## RPL19 Ribosomal protein L19 in Felis catus [A0A2I2U902]

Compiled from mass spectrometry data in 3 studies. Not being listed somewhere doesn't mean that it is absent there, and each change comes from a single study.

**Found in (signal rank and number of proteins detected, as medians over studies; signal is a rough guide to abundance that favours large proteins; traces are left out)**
connective tissue — #190 of 1800 (1 study)
skeletal muscle — #320 of 2100 (1 study)
oocytes — #940 of 3200 (1 study)
renal cortex — #1700 of 2600 (1 study)